# PP_2144 – Transcriptional regulator, TetR family, Pseudomonas putida

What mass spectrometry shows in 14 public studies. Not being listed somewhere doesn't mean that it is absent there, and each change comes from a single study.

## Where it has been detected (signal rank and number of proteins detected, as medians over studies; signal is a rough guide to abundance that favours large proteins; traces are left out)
  cultured cells [#1000 of 2000 (14 studies, middle half 1000 to 1200)]

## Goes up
  Pseudomonas putida KT2440 strain HGL0500 cultured in M9 glucose medium; isoprenol vs no isoprenol: 1.5-fold (n=3)
  Pseudomonas putida KT2440 CRISPRi strains engineered for isoprenol production; CRISPRi PP_0368+PP_0437 vs control strain: 4.2-fold (n=3)
  Pseudomonas putida KT2440 CRISPRi strains engineered for isoprenol production; CRISPRi PP_0368+PP_0751+PP_0812+PP_0815 vs control strain: 3.3-fold (n=3)
  Pseudomonas putida KT2440 CRISPRi strains engineered for isoprenol production; CRISPRi PP_0368+PP_0751+PP_0812 vs control strain: 3.7-fold (n=3)
  Pseudomonas putida KT2440 CRISPRi strains engineered for isoprenol production; CRISPRi PP_0368+PP_0751+PP_0813 vs control strain: 3.6-fold (n=3); this study has 11 more such comparisons

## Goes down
  Pseudomonas putida KT2440 cells; 50 uM PQQ vs DMSO, start-phase culture: 1.5-fold (n=4)